PTGS2, Prostaglandin G/H synthase 2 in Homo sapiens

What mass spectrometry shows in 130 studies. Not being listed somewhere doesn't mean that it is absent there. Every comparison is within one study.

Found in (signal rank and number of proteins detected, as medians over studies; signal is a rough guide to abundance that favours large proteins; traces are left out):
* HFF cells infected with parasites (Toxoplasma gondii with Homo sapiens): rank 100 of 4000 (1 study)
* endometrial organoids: rank 78 of 1100 (1 study)
* maternal-fetal contact region: rank 120 of 1200 (1 study)
* DKFZ-BT66 cells: rank 350 of 5700 (1 study)
* urothelial tumoroids: rank 300 of 3800 (1 study)
* urothelial tumor cells: rank 370 of 3700 (1 study)
* HFFF-TERT fibroblasts (Homo sapiens with human cytomegalovirus): rank 560 of 5800 (1 study)
* cartilage chondrocytes: rank 450 of 3100 (1 study)
* MKN45 cells: rank 520 of 2400 (1 study)
* bronchial epithelial cells (Homo sapiens with Severe acute respiratory syndrome coronavirus 2): rank 1000 of 5400 (1 study)
* limbal epithelial stem cells: rank 1000 of 4100 (1 study)
* fibroblasts (Homo sapiens with Human betaherpesvirus 5): rank 1300 of 6900 (1 study)
* placenta barrier model: rank 1400 of 7000 (1 study)
* HFF-1 cells (Homo sapiens with Monkeypox virus): rank 940 of 3000 (1 study)
* bronchial epithelial cells (Homo sapiens with Severe acute respiratory syndrome-related coronavirus): rank 1400 of 5400 (1 study)
* SiHa cells (Homo sapiens with Human papillomavirus type 16): rank 1300 of 3900 (1 study)
* bronchial epithelial cells: rank 1200 of 3600 (2 studies, 1100 to 1400)
* hTERT-BJ-5ta fibroblasts: rank 1000 of 2300 (1 study)
* SU.86.86 cells: rank 2000 of 7900 (1 study)
* granulosa cells: rank 1800 of 5700 (1 study)
* DKFZ-BT40 cells: rank 1800 of 5600 (1 study)
* monocytes: rank 1300 of 3000 (1 study)
* sputum: rank 1300 of 2600 (1 study)
* monocyte-derived macrophages: rank 1700 of 4600 (4 studies, 870 to 3400)
* BJ-5ta cells: rank 2100 of 6400 (1 study)
* sperm: rank 1900 of 5000 (3 studies, 1800 to 2000)
* urinary bladder: rank 1800 of 4600 (1 study)
* BJ fibroblasts: rank 1300 of 2500 (1 study)
* testis: rank 1200 of 2000 (1 study)
* A549 cells (Homo sapiens with Simian adenovirus Y25 with Severe acute respiratory syndrome coronavirus 2): rank 2300 of 6400 (1 study)
* fibroblasts (Homo sapiens with Murine respirovirus): rank 2500 of 7300 (1 study)
* 3D bone model: rank 1700 of 3300 (1 study)
* fibroblasts (Homo sapiens with human cytomegalovirus): rank 2500 of 6600 (1 study)
* coronary artery smooth muscle cells: rank 1900 of 3800 (1 study)
* mesenchymal stem cells: rank 2600 of 6800 (1 study)
* fibroblasts: rank 2700 of 7000 (2 studies, 2500 to 2900)
* SCC13 cells: rank 2100 of 4400 (1 study)
* A549-hACE2 cells (Homo sapiens with Severe acute respiratory syndrome coronavirus 2): rank 2600 of 6700 (1 study)
* A549-hACE2 cells: rank 2600 of 6700 (1 study)
* cholangiocytes: rank 2800 of 7500 (1 study)
* keratinocytes: rank 2300 of 4900 (1 study)
* THP-1 macrophages: rank 2300 of 5200 (2 studies, 2200 to 2500)
* LM2 cells: rank 2900 of 7400 (1 study)
* A549 cells (Homo sapiens with Severe acute respiratory syndrome coronavirus 2): rank 2600 of 6000 (2 studies, 2200 to 3100)
* cancer-associated fibroblasts: rank 2700 of 6400 (1 study)
* A549 cells (Homo sapiens with Influenza A virus): rank 3300 of 8800 (2 studies, 2500 to 4000)
* SCC-25 cells: rank 2000 of 3300 (1 study)
* foreskin fibroblasts: rank 2500 of 4800 (1 study)
* hepatic stellate cells: rank 2900 of 6400 (1 study)
* HFF-1 cells (Homo sapiens with Human betaherpesvirus 5): rank 2600 of 5100 (1 study)
* HFFF-TERT fibroblasts (Homo sapiens with Human betaherpesvirus 5): rank 3200 of 7000 (2 studies, 1700 to 4600)
* A549-ACE2 cells (Homo sapiens with Severe acute respiratory syndrome-related coronavirus): rank 2900 of 5700 (1 study)
* HGEK-16 gingival keratinocytes (Homo sapiens with Aggregatibacter actinomycetemcomitans): rank 2300 of 3300 (1 study)
* A549 cells: rank 3300 of 6900 (15 studies, middle half 2500 to 4100)
* colon: rank 3100 of 5800 (2 studies, 3000 to 3300)
* iPSC-derived macrophages: rank 3500 of 7200 (2 studies, 1600 to 5400)
* Calu-3 cells: rank 3700 of 7400 (2 studies, 3200 to 4100)
* H4 cells: rank 3100 of 5100 (1 study)
* lung: rank 4100 of 8800 (1 study)
* A549-ACE2 cells (Homo sapiens with Severe acute respiratory syndrome coronavirus 2): rank 3500 of 5500 (2 studies, 2600 to 4400)
* Calu-3 cells (Homo sapiens with Severe acute respiratory syndrome coronavirus 2): rank 4100 of 7400 (3 studies, 3600 to 4100)
* KYSE-270 cells: rank 4400 of 8300 (1 study)
* A549-ACE2 cells: rank 3800 of 6000 (2 studies, 3700 to 4000)
* N/TERT-1 keratinocytes: rank 4100 of 6900 (1 study)
* Caco-2 cells (Homo sapiens with Severe acute respiratory syndrome coronavirus 2): rank 4700 of 7400 (1 study)
* Caco-2 cells: rank 4700 of 7400 (1 study)
* MD55A3 cells: rank 4800 of 7700 (1 study)
* HaCaT cells (Homo sapiens with Human alphaherpesvirus 1): rank 4400 of 6600 (1 study)
* head and neck squamous cell carcinoma tumor: rank 5400 of 9200 (1 study)
* H441 cells: rank 5300 of 7600 (1 study)
* HepG2 cells: rank 5500 of 8200 (1 study)
* blood outgrowth endothelial cells: rank 5600 of 8300 (1 study)
* HT-1080 cells: rank 5500 of 8200 (1 study)
* HT-29 cells: rank 6400 of 9400 (2 studies, 6200 to 6600)

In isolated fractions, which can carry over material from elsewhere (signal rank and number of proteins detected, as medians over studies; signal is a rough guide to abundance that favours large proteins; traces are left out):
* CD14+ monocytes, cell surface: rank 89 of 500 (1 study)
* fibroblasts, nucleus (Homo sapiens with Murine respirovirus): rank 350 of 6600 (1 study)
* fibroblasts, organelles (Homo sapiens with Murine respirovirus): rank 430 of 6700 (1 study)
* A549 cells, late endosomes (Homo sapiens with Influenza A virus): rank 1000 of 7200 (1 study)
* engineered vascular tissue, soluble extract: rank 1400 of 8100 (1 study)
* fibroblasts, nucleus: rank 1600 of 6600 (1 study)
* fibroblasts, organelles: rank 1700 of 6700 (1 study)
* A549 cells, early endosomes (Homo sapiens with Influenza A virus): rank 1900 of 7400 (1 study)

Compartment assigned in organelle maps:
* dense cytosol (UniProt gives microsome membrane and endoplasmic reticulum): MRC-5 cells, fibroblasts

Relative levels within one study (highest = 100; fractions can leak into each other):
* upper aerodigestive tract cancer cell lines 100, thyroid cancer cells 97, urinary tract cancer cells 40, central nervous system cancer cell lines 21, down to liver cancer cell lines 8
* HCC1569 cells 100, HCC1937 cells 51, BT-549 cells 49, HCC1954 cells 40, down to MCF7 cells 12
* SUM149PT cells 100, HCC38 cells 28, BT-20 cells 19, MDA-MB-157 cells 16, down to MCF7 cells 11
* HCC1937 cells 100, MDA-MB-231 cells 78, SUM185PE cells 58, BT-549 cells 56, down to MDA-MB-453 cells 47
* foreskin fibroblasts 100, embryoid bodies 26, embryonic stem cells 26
* foreskin fibroblasts 100, embryoid bodies 35, embryonic stem cells 35
* SU.86.86 cells 100, KYSE-270 cells 18, TT cells 1
* SNU-182 cells 100, HepG2 cells 5, SNU-387 cells 1, HuH-1 cells 1
* fractions of MDA-MB-231 cells: large extracellular vesicles 100, motile vesicles 96, blebbisomes 2, small extracellular vesicles 1

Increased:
* human A549 cells; NS1 G184R vs NS1 G184 virus (S103/I106 background): 2.6× (n=6)
* human A549 cells; NS1 G184R vs NS1 G184 virus (F103/M106 background): 6.1× (n=6)
* human A549 cells; NS1 G184R vs NS1 G184 virus (dsRNA-binding mutant, F103/M106 background): 5.3× (n=6)
* primary human alveolar type 2 epithelial cells cultured in decellularized human lung slices (newly synthesized proteins); TGF-β1 (2 ng/ml, days 7-13) vs untreated, both at day 13: quantified only in TGF-β1 day 13 (n=4)
* human stem cell-derived lung alveolar type II epithelial cells; nsp15 H235A EndoU mutant vs wild-type SARS-CoV-2 (72 h): 1.6× (n=3)
* human stem cell-derived lung alveolar type II epithelial cells; nsp15 K290A EndoU mutant vs wild-type SARS-CoV-2 (72 h): 1.7× (n=3)
* human acute myeloid leukaemia cells; TGS1 knockdown vs control shRNA: quantified only in TGS1 knockdown (n=3)
* human Calu-3 lung adenocarcinoma cells; alpha variant SARS-CoV-2 (7 days) vs not infected: 1.5× (n=3)
* primary human intrahepatic cholangiocytes grown in culture; 3 µM Compound X (18 h) vs DMSO vehicle: 1.8× (n=3)
* extracellular vesicles isolated from the interstitium of human colon tissue; colon tumour vs non-tumour mucosa: 15× (n=10)
* cultured human cells; STM METTL3 inhibitor vs DMSO: 2× (n=4)
* human Daoy medulloblastoma cells; LIN28B siRNA vs non-targeting control siRNA: 3.9× (n=3)
* subcellular fractions of human fibroblast cells; Sendai virus infection vs uninfected: 3.1× (n=3)
* human fibroblast cells; Sendai virus (4 h) vs uninfected: 1.6× (n=2)
* human fibroblast cells; Sendai virus (6 h) vs uninfected: 2.3× (n=2)
* human fibroblast cells; Sendai virus (8 h) vs uninfected: 2.4× (n=2)
* human gingival fibroblasts cultured in vitro; HSV-1 infection 36 h vs 0 h: 13× (n=3)
* human gingival fibroblasts cultured in vitro; HSV-1 infection 48 h vs 0 h: 12× (n=3)
* human gingival fibroblasts cultured in vitro; HSV-1 infection 72 h vs 0 h: 25× (n=3)
* human HCCLM3 hepatocellular carcinoma cells; TGFB1 (10 ng/mL, 48 h) vs untreated: 1.5× (n=3)
* human HepG2 cells; simvastatin (25 µM, 48 h) vs vehicle control: quantified only in simvastatin (n=3, technical repeats)
* human HFF-1 foreskin fibroblasts; HCMV infection (48 h) vs mock, in wild-type cells: 2× (n=4)
* human HFF-1 foreskin fibroblasts; HCMV infection (72 h) vs mock, in wild-type cells: 3.1× (n=4)
* human HFF-1 foreskin fibroblasts; HCMV infection (48 h) vs mock, in ZAP knockout cells: 2.8× (n=4)
* human HFF-1 foreskin fibroblasts; HCMV infection (72 h) vs mock, in ZAP knockout cells: 3.6× (n=4)
* human HFF-1 foreskin fibroblast cells; monkeypox virus infection (12 h) vs mock infection (12 h): 2.5× (n=5)
* human HFF-1 foreskin fibroblast cells; monkeypox virus infection (24 h) vs mock infection (24 h): 3.2× (n=5)
* human HFFF-TERT fibroblasts; vaccinia virus 4 h vs 18 h mock: 2.6× (n=3)
* human HFFF-TERT fibroblasts; vaccinia virus 6 h vs 18 h mock: 2.9× (n=3)
* human HFFF-TERT fibroblasts; vaccinia virus 8 h vs 18 h mock: 2.8× (n=3)
* human HFFF-TERT fibroblasts; vaccinia virus 12 h vs 18 h mock: 2.4× (n=3); this study has 3 more such comparisons
* human HFFF-TERT telomerase-immortalised foreskin fibroblasts; MVA infection (4 h) vs mock-infected: 2.1× (n=2)
* human HFFF-TERT telomerase-immortalised foreskin fibroblasts; MVA infection (8 h) vs mock-infected: 1.9× (n=2)
* human HFFF-TERT telomerase-immortalised foreskin fibroblasts; MVA infection (12 h) vs mock-infected: 1.5× (n=2)
* human HFFF-TERT telomerase-immortalised foreskin fibroblasts; MVA infection (18 h) vs mock-infected: 1.7× (n=2)
* human HFFF-TERT telomerase-immortalised foreskin fibroblasts; MVA infection with cytosine arabinoside (18 h) vs mock-infected: 15× (n=2)
* immortalized human gingival keratinocyte HGEK-16 cells; HK83 Δtle5 Δglh vs wild-type HK83, both with A. actinomycetemcomitans JP2: 2.9× (n=6)
* human HT-1080 fibrosarcoma cells; elesclomol with CuCl2 vs vehicle (DMSO): 1.4× (n=3)
* human HT-1080 fibrosarcoma cells; RSL3 vs vehicle (DMSO): 2.4× (n=3)
* proliferative early-passage human IMR90 lung fibroblasts; hydrogen peroxide (2 h, lysed 24 h later) vs untreated: 2.6× (n=3)
* human IMR90 lung fibroblasts; 8 uM Bortezomib (4 h) vs untreated, proliferative cells: 3× (n=4)
* human IMR90 lung fibroblasts; 8 uM Bortezomib (4 h) vs untreated, senescent cells: quantified only in Senescent + Bortezomib (n=4)
* H9 human embryonic stem cells differentiating into induced neurons by NGN2 induction; day 1 vs day 0 of neuronal differentiation: 14× (n=2)
* H9 human embryonic stem cells differentiating into induced neurons by NGN2 induction; day 2 vs day 0 of neuronal differentiation: 28× (n=2)
* H9 human embryonic stem cells differentiating into induced neurons by NGN2 induction; day 4 vs day 0 of neuronal differentiation: 24× (n=2)
* H9 human embryonic stem cells differentiating into induced neurons by NGN2 induction; day 6 vs day 0 of neuronal differentiation: 17× (n=2); this study has 3 more such comparisons
* human induced pluripotent stem cells differentiated into keratinocytes in culture; passage 0 vs day 17 of differentiation: 4.6× (n=5)
* human iPSC-derived macrophages (KOLF2 line) differentiated in culture; LPS (6 h) vs unstimulated: 6.3× (n=3)
* human iPSC-derived macrophages (KOLF2 line) differentiated in culture; LPS (24 h) vs unstimulated: 10× (n=3)
* human JMSU1 bladder cancer cells; erdafitinib-resistant vs parental: 2.9× (n=3)
* primary human kidney proximal tubular epithelial cells (hTECs) expanded in culture; TGF-β for 48 h (samples labelled tgfb_1ug) vs untreated: 1.3× (n=3)
* primary human kidney proximal tubular epithelial cells (hTECs) expanded in culture; TGF-β for 48 h (samples labelled tgfb_2ug) vs untreated: 1.4× (n=3)
* CD14+ monocytes purified from human peripheral blood and cultured 4 h in RPMI with 5% FCS; LPS (100 ng/ml, 4 h) vs unstimulated: 17× (n=5)
* in vitro polarized macrophages derived from blood monocytes of healthy donors; M1 polarization (LPS + IFN-gamma) vs M2 polarization (IL-4 + IL-13): quantified only in M1 macrophages (n=3)
* human monocyte-derived macrophages; metformin vs no metformin, both with IFN-gamma: 1.9× (n=8)
* human NCI-H2030 lung cancer cells; CDS2 knockout vs control sgRNA: 3.6× (n=4)
* human OE33 oesophageal adenocarcinoma cells; radioresistant OE33R vs parental radiosensitive OE33P: 53× (n=4)
* human PC3 cells; compound T (48 h) vs DMSO: 61× (n=3)
* patient-derived organoids from metastatic prostate cancer (line B110L); olaparib plus abiraterone (24 h) vs untreated: 2× (n=2)
* patient-derived organoids from metastatic prostate cancer (line B110L); olaparib plus abiraterone vs olaparib alone (24 h): 1.9× (n=2)
* PMA-differentiated human THP-1 cells expressing dCas9-KRAB (CRISPRi); LPS (100 ng/ml, 8 h) vs unstimulated: 64× (n=6)
* PMA-differentiated human THP-1 macrophages; MVA infection (12 h) vs mock-infected (12 h): 7.1× (n=2)
* PMA-differentiated human THP-1 macrophages; MVA infection with cytosine arabinoside (12 h) vs mock-infected (12 h): 9.1× (n=2)
* primary human umbilical vein endothelial cells (HUVEC); 1 mM glyoxal (48 h) vs untreated: 1.9× (n=4)
* human umbilical vein endothelial cells (HUVEC) cultured under flow or static conditions; laminar shear stress vs static: 3.6× (n=4)
* human umbilical vein endothelial cells (HUVEC) cultured under flow or static conditions; oscillatory shear stress vs static: 2.8× (n=4)

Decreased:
* human A549 cells; PR8 wild-type influenza A virus infection vs mock: 1.6× (n=6)
* human A549 cells; PR8 virus with NS1 F103/M106 infection vs mock: 3.6× (n=6)
* human A549-ACE2 cells; SARS-CoV-2 infection (24 h) vs uninfected: 1.3× (n=2)
* human Calu-3 cells; SARS-CoV-2 infection (24 h) vs mock: 1.9× (n=3)
* proliferative early-passage human IMR90 lung fibroblasts; DMAG-17 (3 days) vs untreated: quantified only in untreated (n=3)
* human IMR90 lung fibroblasts; replicative senescence vs proliferative: quantified only in Proliferative (n=4)
* human IMR90 lung fibroblasts; replicative senescence vs proliferative, both treated with 8 uM Bortezomib for 4 h: 1.9× (n=4)
* human MKN45 gastric cancer cells; IQGAP1 knockout vs parental: 2.6× (n=4)
* human NCI-H1944 lung adenocarcinoma cells; IFN-γ (48 h) vs no IFN-γ, both with PTP4A1 siRNA: 1.5× (n=3)
* human SUM159 breast cancer cells; MZ1-resistant vs parental: 2.1× (n=4)
* formalin-fixed paraffin-embedded testis biopsies from men with azoospermia; Sertoli cell only syndrome vs hypospermatogenesis: 1.9× (n=9)

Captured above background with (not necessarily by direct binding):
* anti-HA pull-downs from human A549 cells constitutively expressing HA-tagged proteins; HA-ATL3 pull-down vs HA tag alone, mock-infected: quantified only in ATL3 mock (n=4)
* anti-HA pull-downs from human A549 cells constitutively expressing HA-tagged proteins; HA-ATL3 pull-down vs HA tag alone, dengue virus 2 infected: 270× (n=4)
* anti-V5 nanobody pull-downs from Toxoplasma gondii ME49-infected human foreskin fibroblasts; V5-MOSPD2 pull-down vs untagged control pull-down: quantified only in V5-MOSPD2 bait (n=2)
* APEX2 proximity-labelling streptavidin pull-downs from human HEK293 Flp-In T-REx cells; APEX2-ULK1 vs APEX2 alone, both with non-targeting siRNA: quantified only in APEX2-ULK1, control siRNA (n=3)
* streptavidin pull-downs of APEX2-biotinylated proteins from human HEK293T cells; lysosomal APEX2 (LAMP1) vs cytosolic APEX2 (NES): 16× (n=3)
* streptavidin pull-downs of biotinylated proteins from human HEK293T cells transiently expressing APEX2 fusion proteins; GPER1-APEX2 proximity labelling vs APEX2-NES control: 2.4× (n=3)
* streptavidin pull-downs of biotinylated proteins from human HEK293T cells transiently expressing APEX2 fusion proteins; GPER1-APEX2 with estradiol vs APEX2-NES control: 2.7× (n=3)
* APEX2 proximity-labelling streptavidin pull-downs from human U2OS Flp-In T-REx cells expressing mitochondria-anchored FRB-FIS1; APEX2-ULK1 wild type vs APEX2 alone, both tethered to mitochondria: quantified only in ULK1 wild-type (n=3)
* APEX2 proximity-labelling streptavidin pull-downs from human U2OS Flp-In T-REx cells expressing mitochondria-anchored FRB-FIS1; APEX2-ULK1-K46I vs APEX2 alone, both tethered to mitochondria: quantified only in ULK1 K46I (n=3)

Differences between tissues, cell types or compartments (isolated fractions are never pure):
* Homo sapiens A549 cells; late vs early endosomes, infected without amphotericin B: 2.3× higher (n=3)
* Homo sapiens; cultured fibroblasts vs cultured keratinocytes: quantified only in keratinocytes (n=5)
* Homo sapiens; foreskin fibroblasts vs H9 embryonic stem cells: 3.8× higher (n=3)
* Homo sapiens; foreskin fibroblasts vs HS980 embryonic stem cells: 2.8× higher (n=3)
* extracellular vesicles from human MDA-MB-231 breast cancer cells; MoVes vs small EVs: 98× higher (n=3)